Cmtm4 (CKLF-like MARVEL transmembrane domain-containing protein 4) in Mus musculus

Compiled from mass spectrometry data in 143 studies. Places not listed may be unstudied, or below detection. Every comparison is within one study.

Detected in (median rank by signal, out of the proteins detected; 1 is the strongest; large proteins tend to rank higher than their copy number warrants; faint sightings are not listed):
* kidney tubules: no. 960 of 6600 (1 study)
* cortex: no. 1100 of 6700 (1 study)
* hypothalamus: no. 1100 of 6200 (4 studies, 750 to 2400)
* cardiac outflow tract: no. 1800 of 6200 (1 study)
* hippocampus: no. 1900 of 5000 (16 studies, middle half 1600 to 2700)
* pancreatic islets: no. 2600 of 8400 (3 studies, 1300 to 3000)
* pancreatic cancer cells: no. 2500 of 7100 (1 study)
* cerebral cortex: no. 2400 of 6800 (5 studies, 1700 to 4700)
* cultured microglia: no. 2500 of 7000 (1 study)
* corpus callosum: no. 2100 of 4500 (1 study)
* intestinal epithelial cells: no. 2700 of 7300 (1 study)
* cerebellum: no. 2700 of 6900 (3 studies, 1400 to 3100)
* cardiomyocytes: no. 2500 of 5500 (1 study)
* MH22a cells: no. 2700 of 6300 (1 study)
* brain: no. 2800 of 6600 (17 studies, middle half 2300 to 3300)
* distal colon: no. 2700 of 6000 (1 study)
* proximal colon: no. 2800 of 5900 (1 study)
* retina: no. 2500 of 4800 (5 studies, 1600 to 3100)
* pancreas: no. 3200 of 7400 (2 studies, 3100 to 3300)
* lung: no. 3400 of 8200 (4 studies, 810 to 5000)
* thalamus: no. 3500 of 8800 (1 study)
* BV-2 cells: no. 3400 of 8100 (1 study)
* circle of Willis: no. 2500 of 4000 (1 study)
* cultured hippocampal neurons: no. 2600 of 4400 (1 study)
* olfactory bulb: no. 2400 of 3600 (1 study)
* kidney: no. 3200 of 6600 (11 studies, middle half 2800 to 3500)
* brown adipose tissue: no. 2900 of 5400 (4 studies, 1900 to 3700)
* late 2-cell embryo: no. 2900 of 5200 (2 studies, 2500 to 3300)
* cortical neurons: no. 3400 of 6500 (2 studies, 3000 to 3800)
* primary neurons: no. 4100 of 9200 (1 study)
* ileum: no. 3400 of 6100 (1 study)
* liver: no. 3400 of 5700 (20 studies, middle half 2900 to 3700)
* glomerulus: no. 3800 of 7200 (2 studies, 3700 to 3900)
* prefrontal cortex: no. 3700 of 6400 (1 study)
* hepatocytes: no. 3900 of 7100 (2 studies, 2800 to 4900)
* subcutaneous adipose tissue: no. 4300 of 8700 (1 study)
* microglia: no. 3900 of 7000 (5 studies, 2600 to 4500)
* mIMCD3 cells: no. 3400 of 5500 (1 study)
* spinal cord stem cell cultures: no. 4200 of 7700 (1 study)
* striatum: no. 4200 of 7800 (3 studies, 2300 to 5700)
* sciatic nerve: no. 4100 of 7000 (3 studies, 3400 to 4300)
* hippocampal neurons: no. 4400 of 8000 (1 study)
* visceral adipose tissue: no. 4700 of 8700 (1 study)
* intestine: no. 4000 of 6200 (2 studies, 2700 to 5200)
* dorsal root ganglion: no. 4800 of 8800 (2 studies, 4700 to 4800)
* CD8+ T cells: no. 4500 of 7700 (1 study)
* stomach: no. 4600 of 8000 (2 studies, 4100 to 5200)
* NIH-3T3 cells: no. 4500 of 6800 (1 study)
* embryonic fibroblasts: no. 5100 of 8800 (3 studies, 2000 to 5500)
* colon: no. 5300 of 9400 (2 studies, 5000 to 5600)
* kidney glomerulus: no. 5300 of 8800 (1 study)
* thoracic aorta: no. 5200 of 7900 (1 study)
* forebrain: no. 5200 of 7600 (1 study)
* spleen: no. 5700 of 8300 (1 study)
* testis: no. 6000 of 8600 (1 study)
* glomeruli: no. 6400 of 9700 (1 study)

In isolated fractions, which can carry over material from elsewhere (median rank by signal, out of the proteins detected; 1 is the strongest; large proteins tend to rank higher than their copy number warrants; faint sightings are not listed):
* cortical neuron soma, soma: no. 1700 of 5800 (1 study)
* hippocampus, synaptosomes: no. 2300 of 8100 (1 study)

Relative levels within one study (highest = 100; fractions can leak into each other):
* brain 100, kidney 78, liver 52
* dorsal spinal cord 100, sciatic nerve 64, dorsal root ganglion 38
* fractions of 4T1 cells: small extracellular vesicles 100, 2800 g pellet 94, large extracellular vesicles 84, blebbisomes 29

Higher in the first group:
* EpCAM+ colonic epithelial cells sorted from distal colon of C57BL/6 mice | CRM12 C. rodentium-attached cells (6 dpi) vs uninfected | 1.3x (n=3)
* mouse embryonic fibroblasts and early iPSC colonies during reprogramming with Yamanaka factors | CYLD-deficient vs wild-type, day 3 of reprogramming | 1.6x (n=3)
* peptidisc membrane protein library from liver of mice | high-fat diet with ethanol in drinking water vs untreated | quantified only in Liver HFD+ethanol (n=3)

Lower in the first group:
* mouse embryonic fibroblasts and early iPSC colonies during reprogramming with Yamanaka factors | day 3 vs day 0 of reprogramming, CYLD-deficient | 2x (n=3)
* intestinal epithelial cells isolated from the colon of mice | wild-type Citrobacter rodentium infection vs uninfected | 1.5x (n=2)
* liver of male C57BL/6 mice | CCl4 vs olive oil control | 1.4x (n=3)
* liver of adult male C57BL/6J mice | Lrrc58 knockdown vs scramble shRNA | 1.4x (n=7)
* primary hepatocytes isolated from liver of adult male C57BL/6NTac mice and 2D-cultured vs liver of adult male C57BL/6NTac mice | 24 h 2D culture of primary hepatocytes vs whole liver | 2x (n=8)
* proximal colon of mice | treated vs untreated | 1.6x (n=8)
* visceral white adipose tissue of adult male C57BL/6 mice | high-fat diet vs control diet | 1.8x (n=6)
* visceral white adipose tissue of adult male C57BL/6 mice | high-fat diet in low responders vs control diet | 1.8x (n=6)

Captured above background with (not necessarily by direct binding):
* acyl-biotin exchange pull-downs from immortalized mouse bone marrow-derived macrophages | hydroxylamine-treated vs no-hydroxylamine control, untreated cells | quantified only in untreated HA+ (n=3)
* IL-17 receptor complex pull-downs from mouse ST2 cells | IL-17 stimulation (15 min) vs post-lysis control | quantified only in IL-17 stimulated (n=5)
* IL-17 receptor complex pull-downs from mouse ST2 cells | IL-17 stimulation (15 min) vs post-lysis control, TBK1/IKKε double knockout cells | quantified only in DKO stimulated (n=2)
* SF-IL-17A tandem affinity pull-downs from mouse ST2 stromal cells | SF-IL-17A stimulation of cells (15 min) vs SF-IL-17A added after lysis | quantified only in IL-17A stimulated (n=13)

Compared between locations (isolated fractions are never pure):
* Mus musculus | dorsal spinal cord vs dorsal root ganglia | 2.6x higher (n=6)
* Mus musculus | hippocampus vs cerebral cortex | 1.6x lower (n=16)
* Mus musculus | kidney vs brain | 1.3x lower (n=2)
* Mus musculus | liver vs brain | 1.4x lower (n=2)
* Mus musculus | liver vs brain | 1.9x lower (n=2)

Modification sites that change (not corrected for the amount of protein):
* S183 phosphorylation (Q8CJ61): hippocampus of adult male C57BL/6N mice | pilocarpine-induced status epilepticus vs mock treatment, both 4 h after, diazepam given to both | 1.4x higher (n=4)
* S194 phosphorylation (Q8CJ61): 3T3-L1 adipocytes differentiated in culture from fibroblasts | insulin stimulation vs no insulin, both untreated | 3.6x higher (n=4)
* S194 phosphorylation (Q8CJ61): mouse 3T3-L1 adipocytes differentiated in culture | insulin (100 nM, 10 min) vs no insulin, in control cells | 2.5x higher (n=6)
* S194 phosphorylation (Q8CJ61): mouse 3T3-L1 adipocytes differentiated in culture | insulin (100 nM, 10 min) vs no insulin, in antimycin A-treated cells | 2.6x higher (n=4)
* S194 phosphorylation (Q8CJ61): mouse 3T3-L1 adipocytes differentiated in culture | chronic insulin vs untreated, both insulin-stimulated | 5.2x lower (n=4)
* S194 phosphorylation (Q8CJ61): mouse 3T3-L1 adipocytes differentiated in culture | dexamethasone vs untreated, both insulin-stimulated | 3.1x lower (n=4)
* S194 phosphorylation (Q8CJ61): liver of mice | long-acting glucagon analogue vs vehicle, chow diet | 2.6x higher (n=4)
* S199 phosphorylation (Q8CJ61): mouse NIH3T3 cell clones stably expressing human Erk1 | BVD-523 vs no inhibitor, Erk1 R84S, day 3 | 2.7x lower (n=3)
* T184 phosphorylation (Q8CJ61): cultured hippocampal neurons from mouse embryos (DIV21) | high KCl (56 mM, 5 min) vs low KCl (5.6 mM, 5 min) | 1.6x higher (n=4)
* T192 phosphorylation (Q8CJ61): mouse 3T3-L1 adipocytes differentiated in culture | insulin (100 nM, 10 min) vs no insulin, in control cells | 3.7x higher (n=6)
* T192 phosphorylation (Q8CJ61): mouse 3T3-L1 adipocytes differentiated in culture | insulin (100 nM, 10 min) vs no insulin, in MPQ-treated cells | 2.8x higher (n=4)
* T192 phosphorylation (Q8CJ61): mouse 3T3-L1 adipocytes differentiated in culture | insulin (100 nM, 10 min) vs no insulin, in antimycin A-treated cells | 3.6x higher (n=4)
* T192 phosphorylation (Q8CJ61): isolated pancreatic islets of mice | norepinephrine (30 min) vs untreated | 1.5x lower (n=3)
* T208 phosphorylation (Q8CJ61): mouse 3T3-L1 adipocytes differentiated in culture | insulin (100 nM, 10 min) vs no insulin, in control cells | 22x higher (n=6)
* T208 phosphorylation (Q8CJ61): mouse 3T3-L1 adipocytes differentiated in culture | insulin (100 nM, 10 min) vs no insulin, in dexamethasone-treated cells | 8.7x higher (n=4)
* T208 phosphorylation (Q8CJ61): mouse 3T3-L1 adipocytes differentiated in culture | insulin (100 nM, 10 min) vs no insulin, in TNF-treated cells | 5.1x higher (n=4)
* T208 phosphorylation (Q8CJ61): mouse 3T3-L1 adipocytes differentiated in culture | insulin (100 nM, 10 min) vs no insulin, in MPQ-treated cells | 17x higher (n=4); this study has 5 more such comparisons
* T208 phosphorylation (Q8CJ61): liver of mice | long-acting glucagon analogue vs vehicle, chow diet | 3.2x higher (n=4)